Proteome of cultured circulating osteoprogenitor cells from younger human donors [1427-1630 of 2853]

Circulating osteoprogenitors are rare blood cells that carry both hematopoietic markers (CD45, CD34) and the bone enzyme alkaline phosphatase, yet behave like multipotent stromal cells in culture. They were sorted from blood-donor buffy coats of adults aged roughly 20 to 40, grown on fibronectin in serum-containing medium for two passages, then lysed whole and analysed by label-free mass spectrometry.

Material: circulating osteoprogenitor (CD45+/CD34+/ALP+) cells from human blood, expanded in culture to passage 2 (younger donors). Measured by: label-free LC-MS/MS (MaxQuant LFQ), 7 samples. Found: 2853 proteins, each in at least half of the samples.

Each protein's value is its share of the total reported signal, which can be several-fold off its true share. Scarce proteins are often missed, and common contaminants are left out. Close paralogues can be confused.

PML (Protein PML) [P29590]: 65 ppm; RABGGTA (Geranylgeranyl transferase type-2 subunit alpha) [Q92696]: 65 ppm; BTF3 (Transcription factor BTF3) [P20290]: 65 ppm; TAF15 (TATA-binding protein-associated factor 2N) [Q92804]: 65 ppm; NMI (N-myc-interactor) [Q13287]: 65 ppm; ABCF1 (ATP-binding cassette sub-family F member 1) [Q8NE71]: 65 ppm; NDUFS3 (NADH dehydrogenase [ubiquinone] iron-sulfur protein 3, mitochondrial) [O75489]: 65 ppm; PARP10 (Protein mono-ADP-ribosyltransferase PARP10) [Q53GL7]: 65 ppm; ALAD (Delta-aminolevulinic acid dehydratase) [P13716]: 65 ppm; PTGR1 (Prostaglandin reductase 1) [Q14914]: 65 ppm; DIABLO (Diablo IAP-binding mitochondrial protein) [Q9NR28]: 65 ppm; PRKAR2A (cAMP-dependent protein kinase type II-alpha regulatory subunit) [P13861]: 65 ppm; PLOD3 (Multifunctional procollagen lysine hydroxylase and glycosyltransferase LH3) [O60568]: 65 ppm; CHCHD2/CHCHD2P9 (Coiled-coil-helix-coiled-coil-helix domain-containing protein 2) [Q9Y6H1]: 65 ppm; EPS15 (Epidermal growth factor receptor substrate 15) [P42566]: 65 ppm; TRPV2 (Transient receptor potential cation channel subfamily V member 2) [Q9Y5S1]: 64 ppm; RAB11FIP1 (Rab11 family-interacting protein 1) [Q6WKZ4]: 64 ppm; SUCLG1 (Succinate--CoA ligase [ADP/GDP-forming] subunit alpha, mitochondrial) [P53597]: 64 ppm; WASHC2A (WASH complex subunit 2A) [Q641Q2]: 64 ppm; IPO13 (Importin-13) [O94829]: 64 ppm; EEF1E1 (Eukaryotic translation elongation factor 1 epsilon-1) [O43324]: 64 ppm; VTA1 (Vacuolar protein sorting-associated protein VTA1 homolog) [Q9NP79]: 64 ppm; CYB5R1 (NADH-cytochrome b5 reductase 1) [Q9UHQ9]: 63 ppm; GIMAP1 (GTPase IMAP family member 1) [Q8WWP7]: 63 ppm; CRIP1 (Cysteine-rich protein 1) [P50238]: 63 ppm; TFG (Protein TFG) [Q92734]: 63 ppm; ANKRD44 (Serine/threonine-protein phosphatase 6 regulatory ankyrin repeat subunit B) [Q8N8A2]: 63 ppm.
CAMK2D (Calcium/calmodulin-dependent protein kinase type II subunit delta) [Q13557]: 63 ppm; SRPRA (Signal recognition particle receptor subunit alpha) [P08240]: 63 ppm; APPL1 (DCC-interacting protein 13-alpha) [Q9UKG1]: 63 ppm; PPP2R2A (Serine/threonine-protein phosphatase 2A 55 kDa regulatory subunit B alpha isoform) [P63151]: 63 ppm; LILRB1 (Leukocyte immunoglobulin-like receptor subfamily B member 1) [Q8NHL6]: 63 ppm; PGRMC1 (Membrane-associated progesterone receptor component 1) [O00264]: 63 ppm; CPT2 (Carnitine O-palmitoyltransferase 2, mitochondrial) [P23786]: 63 ppm; IRF2BP2 (Interferon regulatory factor 2-binding protein 2) [Q7Z5L9]: 63 ppm; GK/GK3 (Glycerol kinase) [P32189]: 63 ppm; PAICS (Bifunctional phosphoribosylaminoimidazole carboxylase/phosphoribosylaminoimidazole succinocarboxamide synthetase) [P22234]: 62 ppm; AIP (AH receptor-interacting protein) [O00170]: 62 ppm; PRKDC (DNA-dependent protein kinase catalytic subunit) [P78527]: 62 ppm; GNAS (Guanine nucleotide-binding protein G(s) subunit alpha isoforms XLas) [Q5JWF2]: 62 ppm; GSDME (Gasdermin-E) [O60443]: 62 ppm; CSNK2A1/CSNK2A3 (Casein kinase II subunit alpha) [P68400]: 62 ppm; RPL37A (Large ribosomal subunit protein eL43) [P61513]: 62 ppm; MMS19 (MMS19 nucleotide excision repair protein homolog) [Q96T76]: 62 ppm; CRKL (Crk-like protein) [P46109]: 62 ppm; SPCS3 (Signal peptidase complex subunit 3) [P61009]: 62 ppm; KTN1 (Kinectin) [Q86UP2]: 62 ppm; SGTB (Small glutamine-rich tetratricopeptide repeat-containing protein beta) [Q96EQ0]: 62 ppm; RAP1GDS1 (Rap1 GTPase-GDP dissociation stimulator 1) [P52306]: 62 ppm; GGCT (Gamma-glutamylcyclotransferase) [O75223]: 61 ppm; CRYBG1 (Beta/gamma crystallin domain-containing protein 1) [Q9Y4K1]: 61 ppm; ABCC1 (Multidrug resistance-associated protein 1) [P33527]: 61 ppm; SEC24C (Protein transport protein Sec24C) [P53992]: 61 ppm; PRKACA (cAMP-dependent protein kinase catalytic subunit alpha) [P17612]: 61 ppm.
DNAJC13 (DnaJ homolog subfamily C member 13) [O75165]: 61 ppm; IL18 (Interleukin-18) [Q14116]: 61 ppm; HSD17B12 (Very-long-chain 3-oxoacyl-CoA reductase) [Q53GQ0]: 61 ppm; ETFB (Electron transfer flavoprotein subunit beta) [P38117]: 61 ppm; ADSS2 (Adenylosuccinate synthetase isozyme 2) [P30520]: 61 ppm; RAB32 (Ras-related protein Rab-32) [Q13637]: 61 ppm; UBE2G2 (Ubiquitin-conjugating enzyme E2 G2) [P60604]: 61 ppm; ABHD12 (Lysophosphatidylserine lipase ABHD12) [Q8N2K0]: 61 ppm; CD274 (Programmed cell death 1 ligand 1) [Q9NZQ7]: 61 ppm; PAPSS2 (Bifunctional 3'-phosphoadenosine 5'-phosphosulfate synthase 2) [O95340]: 61 ppm; MICOS13 (MICOS complex subunit MIC13) [Q5XKP0]: 61 ppm; UBE2L6 (Ubiquitin/ISG15-conjugating enzyme E2 L6) [O14933]: 60 ppm; NDUFA10 (NADH dehydrogenase [ubiquinone] 1 alpha subcomplex subunit 10, mitochondrial) [O95299]: 60 ppm; ATP6V0D2 (V-type proton ATPase subunit d 2) [Q8N8Y2]: 60 ppm; ABI3 (ABI gene family member 3) [Q9P2A4]: 60 ppm; CCAR2 (Cell cycle and apoptosis regulator protein 2) [Q8N163]: 60 ppm; CBX5 (Chromobox protein homolog 5) [P45973]: 60 ppm; CERT1 (Ceramide transfer protein) [Q9Y5P4]: 60 ppm; STOML2 (Stomatin-like protein 2, mitochondrial) [Q9UJZ1]: 60 ppm; FKBP5 (Peptidyl-prolyl cis-trans isomerase FKBP5) [Q13451]: 60 ppm; STX4 (Syntaxin-4) [Q12846]: 60 ppm; RAB4B (Ras-related protein Rab-4B) [P61018]: 60 ppm; TIMM13 (Mitochondrial import inner membrane translocase subunit Tim13) [Q9Y5L4]: 60 ppm; VPS33A (Vacuolar protein sorting-associated protein 33A) [Q96AX1]: 60 ppm; CD276 (CD276 antigen) [Q5ZPR3]: 60 ppm; EEA1 (Early endosome antigen 1) [Q15075]: 60 ppm; CLNS1A (Methylosome subunit pICln) [P54105]: 60 ppm.
PAPSS1 (Bifunctional 3'-phosphoadenosine 5'-phosphosulfate synthase 1) [O43252]: 60 ppm; KLC1 (Kinesin light chain 1) [Q07866]: 60 ppm; XRN2 (5'-3' exoribonuclease 2) [Q9H0D6]: 60 ppm; BLMH (Bleomycin hydrolase) [Q13867]: 60 ppm; KPNA6 (Importin subunit alpha-7) [O60684]: 60 ppm; CD180 (CD180 antigen) [Q99467]: 60 ppm; PPP1CC (Serine/threonine-protein phosphatase PP1-gamma catalytic subunit) [P36873]: 59 ppm; PLAUR (Urokinase plasminogen activator surface receptor) [Q03405]: 59 ppm; PHGDH (D-3-phosphoglycerate dehydrogenase) [O43175]: 59 ppm; SDHB (Succinate dehydrogenase [ubiquinone] iron-sulfur subunit, mitochondrial) [P21912]: 59 ppm; CD36 (Platelet glycoprotein 4) [P16671]: 59 ppm; PUF60 (Poly(U)-binding-splicing factor PUF60) [Q9UHX1]: 59 ppm; PFDN5 (Prefoldin subunit 5) [Q99471]: 59 ppm; H1-10 (Histone H1.10) [Q92522]: 59 ppm; PLA2G7 (Platelet-activating factor acetylhydrolase) [Q13093]: 59 ppm; TIAL1 (Nucleolysin TIAR) [Q01085]: 59 ppm; INF2 (Inverted formin-2) [Q27J81]: 58 ppm; NSFL1C (NSFL1 cofactor p47) [Q9UNZ2]: 58 ppm; CHORDC1 (Cysteine and histidine-rich domain-containing protein 1) [Q9UHD1]: 58 ppm; SNX8 (Sorting nexin-8) [Q9Y5X2]: 58 ppm; NIPSNAP3A (Protein NipSnap homolog 3A) [Q9UFN0]: 58 ppm; VARS1 (Valine--tRNA ligase) [P26640]: 58 ppm; FCHO2 (F-BAR domain only protein 2) [Q0JRZ9]: 58 ppm; SUCLG2 (Succinate--CoA ligase [GDP-forming] subunit beta, mitochondrial) [Q96I99]: 58 ppm; ARHGAP45 (Rho GTPase-activating protein 45) [Q92619]: 58 ppm; SEC23IP (SEC23-interacting protein) [Q9Y6Y8]: 58 ppm; ASRGL1 (Isoaspartyl peptidase/L-asparaginase) [Q7L266]: 58 ppm.
PFDN6 (Prefoldin subunit 6) [O15212]: 58 ppm; NUP62 (Nuclear pore glycoprotein p62) [P37198]: 58 ppm; RAB31 (Ras-related protein Rab-31) [Q13636]: 58 ppm; RBM25 (RNA-binding protein 25) [P49756]: 58 ppm; ACIN1 (Apoptotic chromatin condensation inducer in the nucleus) [Q9UKV3]: 57 ppm; CYC1 (Cytochrome c1, heme protein, mitochondrial) [P08574]: 57 ppm; PPP3CA (Protein phosphatase 3 catalytic subunit alpha) [Q08209]: 57 ppm; HINT2 (Adenosine 5'-monophosphoramidase HINT2) [Q9BX68]: 57 ppm; PARP1 (Poly [ADP-ribose] polymerase 1) [P09874]: 57 ppm; DLST (Dihydrolipoyllysine-residue succinyltransferase component of 2-oxoglutarate dehydrogenase complex, mitochondrial) [P36957]: 57 ppm; GBE1 (1,4-alpha-glucan-branching enzyme) [Q04446]: 57 ppm; Q6ZSR9 (Uncharacterized protein FLJ45252): 57 ppm; EIF4G2 (Eukaryotic translation initiation factor 4 gamma 2) [P78344]: 57 ppm; STT3A (Dolichyl-diphosphooligosaccharide--protein glycosyltransferase subunit STT3A) [P46977]: 57 ppm; RCSD1 (CapZ-interacting protein) [Q6JBY9]: 57 ppm; PRKCD (Protein kinase C delta type) [Q05655]: 57 ppm; ABHD10 (Palmitoyl-protein thioesterase ABHD10, mitochondrial) [Q9NUJ1]: 57 ppm; UPF1 (Regulator of nonsense transcripts 1) [Q92900]: 56 ppm; NAXE (NAD(P)H-hydrate epimerase) [Q8NCW5]: 56 ppm; ASAP1 (Arf-GAP with SH3 domain, ANK repeat and PH domain-containing protein 1) [Q9ULH1]: 56 ppm; RPL34 (Large ribosomal subunit protein eL34) [P49207]: 56 ppm; GNAQ (Guanine nucleotide-binding protein G(q) subunit alpha) [P50148]: 56 ppm; ZMPSTE24 (CAAX prenyl protease 1 homolog) [O75844]: 56 ppm; AP3S1 (AP-3 complex subunit sigma-1) [Q92572]: 56 ppm; POLR2B (DNA-directed RNA polymerase II subunit RPB2) [P30876]: 56 ppm; WASHC5 (WASH complex subunit 5) [Q12768]: 56 ppm; QDPR (Dihydropteridine reductase) [P09417]: 56 ppm.
CDA (Cytidine deaminase) [P32320]: 56 ppm; RRAGA/RRAGB (Ras-related GTP-binding protein A) [Q7L523]: 56 ppm; ARFIP1 (Arfaptin-1) [P53367]: 56 ppm; SASH3 (SAM and SH3 domain-containing protein 3) [O75995]: 56 ppm; NUDC (Nuclear migration protein nudC) [Q9Y266]: 56 ppm; UBE2K (Ubiquitin-conjugating enzyme E2 K) [P61086]: 56 ppm; DR1 (Protein Dr1) [Q01658]: 56 ppm; DCUN1D1 (DCN1-like protein 1) [Q96GG9]: 56 ppm; QPRT (Nicotinate-nucleotide pyrophosphorylase [carboxylating]) [Q15274]: 56 ppm; MAP2K4 (Dual specificity mitogen-activated protein kinase kinase 4) [P45985]: 56 ppm; PMM2 (Phosphomannomutase 2) [O15305]: 55 ppm; SPTBN1 (Spectrin beta chain, non-erythrocytic 1) [Q01082]: 55 ppm; PRPF8 (Pre-mRNA-processing-splicing factor 8) [Q6P2Q9]: 55 ppm; SSBP1 (Single-stranded DNA-binding protein, mitochondrial) [Q04837]: 55 ppm; TOMM70 (Mitochondrial import receptor subunit TOM70) [O94826]: 55 ppm; NBAS (NBAS subunit of NRZ tethering complex) [A2RRP1]: 55 ppm; PLXNB2 (Plexin-B2) [O15031]: 55 ppm; UBQLN1 (Ubiquilin-1) [Q9UMX0]: 55 ppm; HUWE1 (E3 ubiquitin-protein ligase HUWE1) [Q7Z6Z7]: 55 ppm; CIAO1 (Probable cytosolic iron-sulfur protein assembly protein CIAO1) [O76071]: 55 ppm; LRPPRC (Leucine-rich PPR motif-containing protein, mitochondrial) [P42704]: 55 ppm; DHRS9 (Dehydrogenase/reductase SDR family member 9) [Q9BPW9]: 55 ppm; MGST1 (Microsomal glutathione S-transferase 1) [P10620]: 55 ppm; RER1 (Protein RER1) [O15258]: 55 ppm; NPLOC4 (Nuclear protein localization protein 4 homolog) [Q8TAT6]: 55 ppm; SUGT1 (Protein SGT1 homolog) [Q9Y2Z0]: 55 ppm; NDUFS4 (NADH dehydrogenase [ubiquinone] iron-sulfur protein 4, mitochondrial) [O43181]: 55 ppm.
PIN1 (Peptidyl-prolyl cis-trans isomerase NIMA-interacting 1) [Q13526]: 55 ppm; NCK1 (SH2/SH3 adapter protein NCK1) [P16333]: 55 ppm; IMPA1 (Inositol monophosphatase 1) [P29218]: 55 ppm; PDLIM5 (PDZ and LIM domain protein 5) [Q96HC4]: 55 ppm; PRPF40A (Pre-mRNA-processing factor 40 homolog A) [O75400]: 55 ppm; LCP2 (Lymphocyte cytosolic protein 2) [Q13094]: 54 ppm; HP1BP3 (Heterochromatin protein 1-binding protein 3) [Q5SSJ5]: 54 ppm; NAGLU (Alpha-N-acetylglucosaminidase) [P54802]: 54 ppm; VAV1 (Proto-oncogene vav) [P15498]: 54 ppm; CYLD (Ubiquitin carboxyl-terminal hydrolase CYLD) [Q9NQC7]: 54 ppm; ARAP1 (Arf-GAP with Rho-GAP domain, ANK repeat and PH domain-containing protein 1) [Q96P48]: 54 ppm; DLAT (Dihydrolipoyllysine-residue acetyltransferase component of pyruvate dehydrogenase complex, mitochondrial) [P10515]: 54 ppm; SPART (Spartin) [Q8N0X7]: 54 ppm; ZZEF1 (Zinc finger ZZ-type and EF-hand domain-containing protein 1) [O43149]: 54 ppm; SF3A3 (Splicing factor 3A subunit 3) [Q12874]: 54 ppm; COX4I1 (Cytochrome c oxidase subunit 4 isoform 1, mitochondrial) [P13073]: 54 ppm; ALDH3A2 (Aldehyde dehydrogenase family 3 member A2) [P51648]: 54 ppm; EWSR1 (RNA-binding protein EWS) [Q01844]: 54 ppm; NDUFV2 (NADH dehydrogenase [ubiquinone] flavoprotein 2, mitochondrial) [P19404]: 54 ppm; ATP1B1 (Sodium/potassium-transporting ATPase subunit beta-1) [P05026]: 54 ppm; STK4 (Serine/threonine-protein kinase 4) [Q13043]: 54 ppm; SETD3 (Actin-histidine N-methyltransferase) [Q86TU7]: 54 ppm; SF3A1 (Splicing factor 3A subunit 1) [Q15459]: 54 ppm; VPS28 (Vacuolar protein sorting-associated protein 28 homolog) [Q9UK41]: 53 ppm; TBC1D2 (TBC1 domain family member 2A) [Q9BYX2]: 53 ppm; UROD (Uroporphyrinogen decarboxylase) [P06132]: 53 ppm; CUL2 (Cullin-2) [Q13617]: 53 ppm.
RPA2 (Replication protein A 32 kDa subunit) [P15927]: 53 ppm; PTK2B (Protein-tyrosine kinase 2-beta) [Q14289]: 53 ppm; NDUFA8 (NADH dehydrogenase [ubiquinone] 1 alpha subcomplex subunit 8) [P51970]: 53 ppm; RAB5A (Ras-related protein Rab-5A) [P20339]: 53 ppm; TIMM9 (Mitochondrial import inner membrane translocase subunit Tim9) [Q9Y5J7]: 53 ppm; RAD50 (DNA repair protein RAD50) [Q92878]: 53 ppm; EHBP1L1 (EH domain-binding protein 1-like protein 1) [Q8N3D4]: 53 ppm; ARHGEF1 (Rho guanine nucleotide exchange factor 1) [Q92888]: 53 ppm; PURB (Transcriptional regulator protein Pur-beta) [Q96QR8]: 53 ppm; DYNC1LI1 (Cytoplasmic dynein 1 light intermediate chain 1) [Q9Y6G9]: 53 ppm; GMPPB (Mannose-1-phosphate guanylyltransferase catalytic subunit beta) [Q9Y5P6]: 53 ppm; DNAJC10 (DnaJ homolog subfamily C member 10) [Q8IXB1]: 53 ppm; HM13 (Signal peptide peptidase) [Q8TCT9]: 53 ppm; PFDN2 (Prefoldin subunit 2) [Q9UHV9]: 53 ppm; BTK (Tyrosine-protein kinase BTK) [Q06187]: 53 ppm.